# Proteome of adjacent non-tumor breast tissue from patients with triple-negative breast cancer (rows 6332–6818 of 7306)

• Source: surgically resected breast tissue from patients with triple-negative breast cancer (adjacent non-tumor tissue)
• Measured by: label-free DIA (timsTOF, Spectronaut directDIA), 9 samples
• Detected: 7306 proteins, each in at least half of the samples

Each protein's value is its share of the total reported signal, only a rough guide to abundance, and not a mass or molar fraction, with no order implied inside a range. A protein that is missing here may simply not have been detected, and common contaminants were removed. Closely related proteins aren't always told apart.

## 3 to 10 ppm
• A0A068LN17 (Ig heavy chain variable region)
• A0A1U9WZ84 (Insulin-like growth factor 1)
• A0A384MDZ1 (DNA mismatch repair protein MSH3)
• A0A5C2G0H2 (IGL c1916_light_IGKV2D-28_IGKJ2)
• A0A5C2G3I9 (IGL c3848_light_IGLV6-57_IGLJ3)
• A0A5C2G7U8 (IGL c548_light_IGKV4-1_IGKJ4)
• A0A5C2G8S0 (IGH + IGL c220_heavy_IGHV1-69_IGHD5-18_IGHJ4)
• A0A5C2G9J9 (IGL c536_light_IGLV2-14_IGLJ2)
• A0A5C2GEN9 (IG c579_heavy_IGHV3-33_IGHD1-26_IGHJ3)
• A0A5C2GIX7 (IG c873_light_IGLV3-25_IGLJ1)
• A0A5C2GRH5 (IG c622_light_IGKV2D-29_IGKJ4)
• A0A5C2GV93 (IG c1485_light_IGLV3-25_IGLJ2)
• A0A5C2GW51 (IG c1072_light_IGKV3-15_IGKJ3)
• A0A7S5C2X5 (IGH c3223_heavy_IGHV1-2_IGHD6-19_IGHJ3)
• ACTR6 (Actin-related protein 6)
• ADAMTS4 (A disintegrin and metalloproteinase with thrombospondin motifs 4)
• ADAP2 (Arf-GAP with dual PH domain-containing protein 2)
• ADCK5 (Uncharacterized aarF domain-containing protein kinase 5)
• ADH4 (All-trans-retinol dehydrogenase [NAD(+)] ADH4)
• AFMID (Kynurenine formamidase)
• AHCTF1 (Protein ELYS)
• AKAP10 (A-kinase anchor protein 10, mitochondrial)
• AKAP8L (A-kinase anchor protein 8-like)
• ALG13 (UDP-N-acetylglucosamine transferase subunit ALG13)
• ALG8 (Dolichyl pyrophosphate Glc1Man9GlcNAc2 alpha-1,3-glucosyltransferase)
• ANAPC4 (Anaphase-promoting complex subunit 4)
• ANKRD22 (Ankyrin repeat domain-containing protein 22)
• ANKRD27 (Ankyrin repeat domain-containing protein 27)
• AP4M1 (AP-4 complex subunit mu-1)
• APAF1 (Apoptotic protease-activating factor 1)
• APOBEC3C (DNA dC->dU-editing enzyme APOBEC-3C)
• APOBEC3G (DNA dC->dU-editing enzyme APOBEC-3G)
• APOL3 (Apolipoprotein L3)
• ARFRP1 (ADP-ribosylation factor-related protein 1)
• ARHGAP10 (Rho GTPase-activating protein 10)
• ARHGAP12 (Rho GTPase-activating protein 12)
• ARHGAP30 (Rho GTPase-activating protein 30)
• ARID2 (AT-rich interactive domain-containing protein 2)
• ARMH3 (Armadillo-like helical domain-containing protein 3)
• ARSD (Arylsulfatase D)
• ATG13 (Autophagy-related protein 13)
• ATG4C (Cysteine protease ATG4C)
• ATP7B (Copper-transporting ATPase 2)
• ATRX (Transcriptional regulator ATRX)
• ATXN2 (Ataxin 2)
• AXL (Tyrosine-protein kinase receptor UFO)
• B4DEF9 (cDNA FLJ59241, highly similar to Transducin-like enhancer protein 1)
• B4E295 (Calcium-transporting ATPase)
• B4GALT7 (Beta-1,4-galactosyltransferase 7)
• B7Z1F8 (cDNA FLJ53025, highly similar to Complement C4-B)
• B7Z1G3 (cDNA FLJ54667, highly similar to Serine/threonine-protein phosphatase 2A 65 kDa regulatory subunit A beta isoform)
• B7Z8R5 (cDNA FLJ54826, highly similar to Homo sapiens solute carrier family 25 (mitochondrial carrier)
• BAG4 (BAG family molecular chaperone regulator 4)
• BBS1 (BBSome complex member BBS1)
• BBS5 (BBSome complex member BBS5)
• BBS7 (BBSome complex member BBS7)
• BCL3 (B-cell lymphoma 3 protein)
• BET1L (BET1-like protein)
• BRD1 (Bromodomain-containing protein 1)
• BRD9 (Bromodomain-containing protein 9)
• BSPRY (B box and SPRY domain-containing protein)
• BTBD1 (BTB/POZ domain-containing protein 1)
• BTBD9 (BTB/POZ domain-containing protein 9)
• BTN3A1 (Butyrophilin subfamily 3 member A1)
• BUD31 (Protein BUD31 homolog)
• C16orf89 (UPF0764 protein C16orf89)
• C17orf58 (UPF0450 protein C17orf58)
• C2CD2L (Phospholipid transfer protein C2CD2L)
• CADM3 (Cell adhesion molecule 3)
• CALCOCO1 (Calcium-binding and coiled-coil domain-containing protein 1)
• CAMK1D (Calcium/calmodulin-dependent protein kinase type 1D)
• CAMSAP2 (Calmodulin-regulated spectrin-associated protein 2)
• CAMSAP3 (Calmodulin-regulated spectrin-associated protein 3)
• CASP10 (Caspase 10 apoptosis-related cysteine peptidase isoform 3)
• CBX6 (Chromobox protein homolog 6)
• CCDC97 (Coiled-coil domain-containing protein 97)
• CCNYL1 (Cyclin-Y-like protein 1)
• CD99L2 (CD99 antigen-like protein 2)
• CDC27 (Cell division cycle protein 27 homolog)
• CDC40 (Pre-mRNA-processing factor 17)
• CDCP1 (CUB domain-containing protein 1)
• CDK16 (Cyclin-dependent kinase 16)
• CDKAL1 (Threonylcarbamoyladenosine tRNA methylthiotransferase)
• CDKN2AIPNL (CDKN2AIP N-terminal-like protein)
• CEBPZ (CCAAT/enhancer-binding protein zeta)
• CELSR1 (Cadherin EGF LAG seven-pass G-type receptor 1)
• CFAP298 (Cilia- and flagella-associated protein 298)
• CHD1L (Chromodomain-helicase-DNA-binding protein 1-like)
• CHD2 (Chromodomain-helicase-DNA-binding protein 2)
• CHPF2 (Chondroitin sulfate glucuronyltransferase)
• CLDN7 (Claudin-7)
• CLEC11A (C-type lectin domain family 11 member A)
• CLIC3 (Chloride intracellular channel protein 3)
• CNOT2 (CCR4-NOT transcription complex subunit 2)
• CNST (Consortin)
• COA5 (Cytochrome c oxidase assembly factor 5)
• COIL (Coilin)
• COQ8B (Atypical kinase COQ8B, mitochondrial)
• CORO2A (Coronin-2A)
• COX11 (Cytochrome c oxidase assembly protein COX11, mitochondrial)
• CROT (Peroxisomal carnitine O-octanoyltransferase)
• CSF2RA (Granulocyte-macrophage colony-stimulating factor receptor subunit alpha)
• CTDSP1 (CTD small phosphatase 1)
• CUX1 (Homeobox protein cut-like)
• CYFIP2 (Cytoplasmic FMR1-interacting protein 2)
• DCAF11 (DDB1- and CUL4-associated factor 11)
• DCAF13 (DDB1- and CUL4-associated factor 13)
• DCAF5 (DDB1- and CUL4-associated factor 5)
• DCHS1 (Protocadherin-16)
• DCP1A (mRNA-decapping enzyme 1A)
• DDA1 (DET1- and DDB1-associated protein 1)
• DDX20 (Probable ATP-dependent RNA helicase DDX20)
• DDX24 (ATP-dependent RNA helicase DDX24)
• DDX41 (Probable ATP-dependent RNA helicase DDX41)
• DGKQ (Diacylglycerol kinase theta)
• DGKZ (Diacylglycerol kinase zeta)
• DHPS (Deoxyhypusine synthase)
• DHX32 (Putative pre-mRNA-splicing factor ATP-dependent RNA helicase DHX32)
• DKK3 (Dickkopf-related protein 3)
• DMXL1 (DmX-like protein 1)
• DMXL2 (DmX-like protein 2)
• DNMBP (Dynamin-binding protein)
• DOCK4 (Dedicator of cytokinesis protein 4)
• DOLPP1 (Dolichyldiphosphatase 1)
• DOP1B (Protein DOP1B)
• DPH5 (Diphthine methyl ester synthase)
• DSN1 (Kinetochore-associated protein DSN1 homolog)
• DVL1/DVL1P1 (Segment polarity protein dishevelled homolog DVL-1)
• DYM (Dymeclin)
• EIF1B (Eukaryotic translation initiation factor 1b)
• EIF4E3 (Eukaryotic translation initiation factor 4E type 3)
• EMC9 (ER membrane protein complex subunit 9)
• ENTPD5 (Nucleoside diphosphate phosphatase ENTPD5)
• EP400 (E1A-binding protein p400)
• EPB41L4B (Band 4.1-like protein 4B)
• EPG5 (Ectopic P granules protein 5 homolog)
• ERCC4 (DNA repair endonuclease XPF)
• ERCC8 (DNA excision repair protein ERCC-8)
• ERO1B (ERO1-like protein beta)
• EXOC6 (Exocyst complex component 6)
• EXOSC3 (Exosome complex component RRP40)
• FABP7 (Fatty acid-binding protein, brain)
• FADD (FAS-associated death domain protein)
• FAM91A1 (Protein FAM91A1)
• FARP2 (FERM, ARHGEF and pleckstrin domain-containing protein 2)
• FDFT1 (Squalene synthase)
• FEZ2 (Fasciculation and elongation protein zeta-2)
• FLCN (Folliculin)
• FMNL3 (Formin-like protein 3)
• FOCAD (Focadhesin)
• FOXP1 (Forkhead box protein P1)
• FXR2 (FMR1 autosomal homolog 2)
• G0S2 (G0/G1 switch protein 2)
• GAB1 (GRB2-associated-binding protein 1)
• GALNS (N-acetylgalactosamine-6-sulfatase)
• GALNT6 (Polypeptide N-acetylgalactosaminyltransferase 6)
• GATAD2A (Transcriptional repressor p66-alpha)
• GBP4 (Guanylate-binding protein 4)
• GCFC2 (Intron Large complex component GCFC2)
• GDPGP1 (GDP-D-glucose phosphorylase 1)
• GET1 (Guided entry of tail-anchored proteins factor 1)
• GGT7 (Glutathione hydrolase 7)
• GLE1 (mRNA export factor GLE1)
• GLT8D2 (Glycosyltransferase 8 domain-containing protein 2)
• GMEB1 (Glucocorticoid modulatory element-binding protein 1)
• GMEB2 (Glucocorticoid modulatory element-binding protein 2)
• GMIP (GEM-interacting protein)
• GOLPH3L (Golgi phosphoprotein 3-like)
• GP9 (Platelet glycoprotein IX)
• GPAT4 (Glycerol-3-phosphate acyltransferase 4)
• GPRC5C (G-protein coupled receptor family C group 5 member C)
• GRAMD4 (GRAM domain-containing protein 4)
• GRB7 (Growth factor receptor-bound protein 7)
• GREM1 (Gremlin-1)
• GSPT2 (Eukaryotic peptide chain release factor GTP-binding subunit ERF3B)
• GTF2H2/GTF2H2C (General transcription factor IIH subunit 2)
• GTPBP2 (GTP-binding protein 2)
• HCCS (Holocytochrome c-type synthase)
• HDAC3 (Histone deacetylase 3)
• HDAC4 (Histone deacetylase 4)
• HDDC3 (Guanosine-3',5'-bis(diphosphate) 3'-pyrophosphohydrolase MESH1)
• HGSNAT (Heparan-alpha-glucosaminide N-acetyltransferase)
• HIRA (Protein HIRA)
• HMCES (Abasic site processing protein HMCES)
• HOPX (Homeodomain-only protein)
• HSCB (Iron-sulfur cluster co-chaperone protein HscB)
• HSPBAP1 (HSPB1-associated protein 1)
• HTRA3 (Serine protease HTRA3)
• IFIH1 (Interferon-induced helicase C domain-containing protein 1)
• IFT46 (Intraflagellar transport protein 46 homolog)
• IFT74 (Intraflagellar transport protein 74 homolog)
• IGSF3 (Immunoglobulin superfamily member 3)
• ING1 (Inhibitor of growth protein 1)
• INTS4 (Integrator complex subunit 4)
• INTS5 (Integrator complex subunit 5)
• INTS6 (Integrator complex subunit 6)
• IP6K1 (Inositol hexakisphosphate kinase 1)
• IREB2 (Iron-responsive element-binding protein 2)
• IRF5 (Interferon regulatory factor 5)
• ISCA1 (Iron-sulfur cluster assembly 1 homolog, mitochondrial)
• ITGB8 (Integrin beta-8)
• JCAD (Junctional cadherin 5-associated protein)
• KANK1 (KN motif and ankyrin repeat domains 1)
• KANSL3 (KAT8 regulatory NSL complex subunit 3)
• KAT7 (Histone acetyltransferase)
• KATNAL1 (Katanin p60 ATPase-containing subunit A-like 1)
• KCTD10 (BTB/POZ domain-containing adapter for CUL3-mediated RhoA degradation protein 3)
• KCTD18 (BTB/POZ domain-containing protein KCTD18)
• KDELR1 (ER lumen protein-retaining receptor 1)
• KDELR3 (ER lumen protein-retaining receptor 3)
• KDM2A (Lysine-specific demethylase 2A)
• KEAP1 (Kelch-like ECH-associated protein 1)
• KIAA0319L (Dyslexia-associated protein KIAA0319-like protein)
• KIAA1671 (Uncharacterized protein KIAA1671)
• KIF3B (Kinesin-like protein KIF3B)
• KIFAP3 (Kinesin-associated protein 3)
• KIN (DNA/RNA-binding protein KIN17)
• KPTN (KICSTOR complex protein kaptin)
• L1CAM (Neural cell adhesion molecule L1)
• LDB1 (LIM domain-binding protein 1)
• LFNG (Beta-1,3-N-acetylglucosaminyltransferase lunatic fringe)
• LMF1 (Lipase maturation factor 1)
• LOXL2 (Lysyl oxidase homolog 2)
• LPL (Lipoprotein lipase)
• LRSAM1 (E3 ubiquitin-protein ligase LRSAM1)
• LYAR (Cell growth-regulating nucleolar protein)
• MACO1 (Macoilin)
• MAD2L1 (Mitotic spindle assembly checkpoint protein MAD2A)
• MALT1 (Mucosa-associated lymphoid tissue lymphoma translocation protein 1)
• MAP2 (Microtubule-associated protein 2)
• MAP3K3 (Mitogen-activated protein kinase kinase kinase 3)
• MAP3K4 (Mitogen-activated protein kinase kinase kinase 4)
• MAP3K6 (Mitogen-activated protein kinase kinase kinase 6)
• MAP3K7 (Mitogen-activated protein kinase kinase kinase 7)
• MAPKAP1 (Target of rapamycin complex 2 subunit MAPKAP1)
• MARK3 (non-specific serine/threonine protein kinase)
• MBD1 (Methyl-CpG-binding domain protein 1)
• MBD3 (Methyl-CpG-binding domain protein 3)
• MCAT (Malonyl-CoA-acyl carrier protein transacylase, mitochondrial)
• MCC (Colorectal mutant cancer protein)
• MCM6 (DNA replication licensing factor MCM6)
• MED12 (Mediator of RNA polymerase II transcription subunit 12)
• MED27 (Mediator of RNA polymerase II transcription subunit 27)
• MEGF6 (Multiple epidermal growth factor-like domains protein 6)
• MEGF9 (Multiple epidermal growth factor-like domains protein 9)
• METTL1 (tRNA (guanine-N(7)-)-methyltransferase)
• METTL14 (N(6)-adenosine-methyltransferase non-catalytic subunit METTL14)
• MIB1 (E3 ubiquitin-protein ligase MIB1)
• MICALL1 (MICAL-like protein 1)
• MIER1 (Mesoderm induction early response protein 1)
• MKLN1 (Muskelin)
• MMGT1 (ER membrane protein complex subunit 5)
• MMP19 (Matrix metalloproteinase-19)
• MMP8 (Neutrophil collagenase)
• MORC2 (ATPase MORC2)
• MORF4L1 (Mortality factor 4-like protein 1)
• MOXD1 (DBH-like monooxygenase protein 1)
• MPHOSPH10 (U3 small nucleolar ribonucleoprotein protein MPP10)
• MPP7 (MAGUK p55 subfamily member 7)
• MRPL3 (Large ribosomal subunit protein uL3m)
• MRPS14 (Small ribosomal subunit protein uS14m)
• MRTFB (Myocardin-related transcription factor B)
• MSTO1 (Protein misato homolog 1)
• MTFMT (Methionyl-tRNA formyltransferase, mitochondrial)
• MTPAP (Poly(A) RNA polymerase, mitochondrial)
• MTRR (Methionine synthase reductase)
• MXRA7 (Matrix-remodeling-associated protein 7)
• MYO5B (Unconventional myosin-Vb)
• NAA30 (N-alpha-acetyltransferase 30)
• NAA35 (N-alpha-acetyltransferase 35, NatC auxiliary subunit)
• NAIP (Baculoviral IAP repeat-containing protein 1)
• NAPB (Beta-soluble NSF attachment protein)
• NAT14 (Probable N-acetyltransferase 14)
• NCOR1 (Nuclear receptor corepressor 1)
• NCOR2 (Nuclear receptor corepressor 2)
• NEK1 (Serine/threonine-protein kinase Nek1)
• NEMP1 (Nuclear envelope integral membrane protein 1)
• NHSL3 (NHS-like protein 3)
• NOP14 (Nucleolar protein 14)
• NOSIP (Nitric oxide synthase-interacting protein)
• NPRL3 (GATOR1 complex protein NPRL3)
• NRIP2 (Nuclear receptor-interacting protein 2)
• NSL1 (Kinetochore-associated protein NSL1 homolog)
• NSMCE1 (Non-structural maintenance of chromosomes element 1 homolog)
• NSUN5 (28S rRNA (cytosine-C(5))-methyltransferase)
• NT5DC2 (5'-nucleotidase domain-containing protein 2)
• NTHL1 (Endonuclease III-like protein 1)
• NUDT1 (Oxidized purine nucleoside triphosphate hydrolase)
• NUDT15 (Nucleotide triphosphate diphosphatase NUDT15)
• NUDT18 (8-oxo-dGDP phosphatase NUDT18)
• NUP42 (Nucleoporin NUP42)
• OBSL1 (Obscurin-like protein 1)
• OGFOD3 (2-oxoglutarate and iron-dependent oxygenase domain-containing protein 3)
• OSBPL2 (Oxysterol-binding protein-related protein 2)
• OTUD4 (OTU domain-containing protein 4)
• P3H3 (Prolyl 3-hydroxylase 3)
• PACS2 (Phosphofurin acidic cluster sorting protein 2)
• PAFAH2 (Platelet-activating factor acetylhydrolase 2, cytoplasmic)
• PAIP2 (Polyadenylate-binding protein-interacting protein 2)
• PAN2 (PAN2-PAN3 deadenylation complex catalytic subunit PAN2)
• PCNP (PEST proteolytic signal-containing nuclear protein)
• PCNT (Pericentrin)
• PCP4 (Calmodulin regulator protein PCP4)
• PCTP (Phosphatidylcholine transfer protein)
• PDE3B (cGMP-inhibited 3',5'-cyclic phosphodiesterase 3B)
• PDGFC (Platelet-derived growth factor C)
• PEX1 (Peroxisomal ATPase PEX1)
• PEX3 (Peroxisomal biogenesis factor 3)
• PFKFB3 (6-phosphofructo-2-kinase/fructose-2,6-bisphosphatase 3)
• PHACTR4 (Phosphatase and actin regulator 4)
• PHAF1 (Phagosome assembly factor 1)
• PHC2 (Polyhomeotic-like protein 2)
• PHF3 (PHD finger protein 3)
• PI4K2B (Phosphatidylinositol 4-kinase type 2-beta)
• PI4KB (Phosphatidylinositol 4-kinase beta)
• PIH1D1 (PIH1 domain-containing protein 1)
• PIK3C2B (Phosphatidylinositol 4-phosphate 3-kinase C2 domain-containing subunit beta)
• PIK3CB (Phosphatidylinositol 4,5-bisphosphate 3-kinase catalytic subunit beta isoform)
• PIK3IP1 (Phosphoinositide-3-kinase-interacting protein 1)
• PLCD4 (1-phosphatidylinositol 4,5-bisphosphate phosphodiesterase delta-4)
• PLD2 (Phospholipase D2)
• PLEKHA7 (Pleckstrin homology domain-containing family A member 7)
• PLXNA4 (Plexin-A4)
• PMS2 (Mismatch repair endonuclease PMS2)
• PNMA1 (Paraneoplastic antigen Ma1)
• PNPLA4 (Patatin-like phospholipase domain-containing protein 4)
• POGLUT2 (Protein O-glucosyltransferase 2)
• POLR1B (DNA-directed RNA polymerase I subunit RPA2)
• POP1 (Ribonucleases P/MRP protein subunit POP1)
• POP7 (Ribonuclease P protein subunit p20)
• POT1 (Protection of telomeres protein 1)
• PPAN (Suppressor of SWI4 1 homolog)
• PPIL2 (RING-type E3 ubiquitin-protein ligase PPIL2)
• PPP1R14A (Protein phosphatase 1 regulatory subunit 14A)
• PPP1R18 (Phostensin)
• PPP1R2 (Protein phosphatase inhibitor 2)
• PPP1R8 (Nuclear inhibitor of protein phosphatase 1)
• PRAG1 (Inactive tyrosine-protein kinase PRAG1)
• PRMT3 (Protein arginine N-methyltransferase 3)
• PRMT9 (Protein arginine N-methyltransferase 9)
• PRORP (Mitochondrial ribonuclease P catalytic subunit)
• PRPF3 (U4/U6 small nuclear ribonucleoprotein Prp3)
• PRRX1 (Paired mesoderm homeobox protein 1)
• PSMG2 (Proteasome assembly chaperone 2)
• PTEN (Phosphatidylinositol 3,4,5-trisphosphate 3-phosphatase and dual-specificity protein phosphatase PTEN)
• PTPN13 (Tyrosine-protein phosphatase non-receptor type 13)
• PTPRU (Receptor-type tyrosine-protein phosphatase U)
• PUS7 (Pseudouridylate synthase 7 homolog)
• PXMP4 (Peroxisomal membrane protein 4)
• PXYLP1 (2-phosphoxylose phosphatase 1)
• RAD9A (Cell cycle checkpoint control protein RAD9A)
• RANBP6 (Ran-binding protein 6)
• RAPGEF2 (Rap guanine nucleotide exchange factor 2)
• RAPH1 (Ras-associated and pleckstrin homology domains-containing protein 1)
• RASA2 (Ras GTPase-activating protein 2)
• RBM15 (RNA-binding protein 15)
• RBM22 (Pre-mRNA-splicing factor RBM22)
• RBM27 (RNA-binding protein 27)
• RBM42 (RNA-binding protein 42)
• RBM45 (RNA-binding protein 45)
• RERE (Arginine-glutamic acid dipeptide repeats protein)
• RFC2 (Replication factor C subunit 2)
• RFX1 (MHC class II regulatory factor RFX1)
• RICTOR (Rapamycin-insensitive companion of mTOR)
• RIPOR1 (Rho family-interacting cell polarization regulator 1)
• RMND5A (E3 ubiquitin-protein transferase RMND5A)
• RNASEH2A (Ribonuclease H2 subunit A)
• RNF114 (E3 ubiquitin-protein ligase RNF114)
• RSBN1 (Lysine-specific demethylase 9)
• RUNDC3A (RUN domain-containing protein 3A)
• SAMD4B (Protein Smaug homolog 2)
• SART1 (U4/U6.U5 tri-snRNP-associated protein 1)
• SBNO1 (Protein strawberry notch homolog 1)
• SCAI (Protein SCAI)
• SCNN1B (Epithelial sodium channel subunit beta)
• SDC2 (Syndecan-2)
• SDCCAG8 (Serologically defined colon cancer antigen 8)
• SEPTIN1 (Septin-1)
• SFT2D3 (Vesicle transport protein SFT2C)
• SGF29 (SAGA-associated factor 29)
• SGK3 (Serine/threonine-protein kinase Sgk3)
• SH3GL2 (Endophilin-A1)
• SHROOM1 (Protein Shroom1)
• SIRT1 (NAD-dependent protein deacetylase sirtuin-1)
• SLC25A16 (Solute carrier family 25 member 16)
• SLC29A3 (Equilibrative nucleoside transporter 3)
• SLC4A7 (Anion exchange protein)
• SLFN11 (Schlafen family member 11)
• SLTM (SAFB-like transcription modulator)
• SMARCAL1 (SWI/SNF-related matrix-associated actin-dependent regulator of chromatin subfamily A-like protein 1)
• SMG5 (Nonsense-mediated mRNA decay factor SMG5)
• SNRPB2 (Small nuclear ribonucleoprotein polypeptide B'')
• SNX11 (Sorting nexin-11)
• SNX21 (Sorting nexin-21)
• SOWAHC (Ankyrin repeat domain-containing protein SOWAHC)
• SPATS2L (SPATS2-like protein)
• SPECC1L (Cytospin-A)
• SPG11 (Spatacsin)
• SPG7 (Mitochondrial inner membrane m-AAA protease component paraplegin)
• SPRYD3 (SPRY domain-containing protein 3)
• SPRYD7 (SPRY domain-containing protein 7)
• SRPK1 (SRSF protein kinase 1)
• SSNA1 (Microtubule nucleation factor SSNA1)
• STAP2 (Signal-transducing adaptor protein 2)
• STARD13 (StAR-related lipid transfer protein 13)
• STXBP5 (Syntaxin-binding protein 5)
• SUFU (Suppressor of fused homolog)
• SYK (Tyrosine-protein kinase SYK)
• SYN2 (Synapsin-2)
• SYNGAP1 (Ras/Rap GTPase-activating protein SynGAP)
• SYTL2 (Synaptotagmin-like protein 2)
• SZRD1 (SUZ RNA-binding domain-containing)
• TAF8 (Transcription initiation factor TFIID subunit 8)
• TANC1 (Protein TANC1)
• TANC2 (Protein TANC2)
• TARS3 (Threonine--tRNA ligase 2, cytoplasmic)
• TASOR (Protein TASOR)
• TBC1D10B (TBC1 domain family member 10B)
• TBCK (TBC domain-containing protein kinase-like protein)
• TCTN3 (Tectonic-3)
• TDP2 (Tyrosyl-DNA phosphodiesterase 2)
• TDRKH (Tudor and KH domain-containing protein)
• TEAD3 (Transcriptional enhancer factor TEF-5)
• TECPR1 (Tectonin beta-propeller repeat-containing protein 1)
• TELO2 (Telomere length regulation protein TEL2 homolog)
• THEM4 (Acyl-coenzyme A thioesterase THEM4)
• TIGAR (Fructose-2,6-bisphosphatase TIGAR)
• TLR3 (Toll-like receptor 3)
• TMEM30B (Cell cycle control protein 50B)
• TMEM87B (Transmembrane protein 87B)
• TNIP1 (TNFAIP3-interacting protein 1)
• TNIP2 (TNFAIP3-interacting protein 2)
• TNS4 (Tensin-4)
• TOE1 (Target of EGR1 protein 1)
• TPCN1 (Two pore channel protein 1)
• TRAPPC14 (Trafficking protein particle complex subunit 14)
• TREX1 (exodeoxyribonuclease III)
• TRIM14 (Tripartite motif-containing protein 14)
• TRIM4 (E3 ubiquitin-protein ligase TRIM4)
• TRIO (Triple functional domain protein)
• TRPS1 (Zinc finger transcription factor Trps1)
• TRPV2 (Transient receptor potential cation channel subfamily V member 2)
• TRRAP (Transformation/transcription domain-associated protein)
• TSC2 (Tuberin)
• TSEN34 (tRNA-splicing endonuclease subunit Sen34)
• TSPAN3 (Tetraspanin-3)
• TTC27 (Tetratricopeptide repeat protein 27)
• TYK2 (Non-receptor tyrosine-protein kinase TYK2)
• UBE2Q1 (Ubiquitin-conjugating enzyme E2 Q1)
• UBR2 (E3 ubiquitin-protein ligase UBR2)
• UBR5 (E3 ubiquitin-protein ligase UBR5)
• UBR7 (Putative E3 ubiquitin-protein ligase UBR7)
• UBTD2 (Ubiquitin domain-containing protein 2)
• UEVLD (Ubiquitin-conjugating enzyme E2 variant 3)
• UNC13D (Protein unc-13 homolog D)
• UNG (Uracil-DNA glycosylase)
• USP40 (Ubiquitin carboxyl-terminal hydrolase 40)
• UTP6 (U3 small nucleolar RNA-associated protein 6 homolog)
• VANGL2 (Vang-like protein 2)
• VARS2 (Valine--tRNA ligase, mitochondrial)
• VAV2 (Guanine nucleotide exchange factor VAV2)
• VEGFD (Vascular endothelial growth factor D)
• VMAC (Vimentin-type intermediate filament-associated coiled-coil protein)
• VTCN1 (V-set domain-containing T-cell activation inhibitor 1)
• WDR19 (WD repeat-containing protein 19)
• WDR20 (WD repeat-containing protein 20)
• WDR41 (WD repeat-containing protein 41)
• WDR47 (WD repeat-containing protein 47)
• WDR6 (tRNA (34-2'-O)-methyltransferase regulator WDR6)
• WRNIP1 (ATPase WRNIP1)
• XYLT2 (Xylosyltransferase 2)
• YIF1A (Protein YIF1A)
• YIPF5 (Protein YIPF5)
• YTHDF2 (YTH domain-containing family protein 2)
• ZC3H14 (Zinc finger CCCH domain-containing protein 14)
• ZCCHC3 (Zinc finger CCHC domain-containing protein 3)
• ZEB1 (Zinc finger E-box-binding homeobox 1)
• ZFAND2B (AN1-type zinc finger protein 2B)
• ZFTRAF1 (Zinc finger TRAF-type-containing protein 1)
• ZFYVE1 (Zinc finger FYVE domain-containing protein 1)
• ZFYVE16 (Zinc finger FYVE domain-containing protein 16)
• ZFYVE21 (Zinc finger FYVE domain-containing protein 21)
• ZHX3 (Zinc fingers and homeoboxes protein 3)
• ZMYND8 (Zinc finger MYND-type containing 8)
• ZNF22 (Zinc finger protein 22)
• ZNF326 (DBIRD complex subunit ZNF326)
• ZNF512 (Zinc finger protein 512)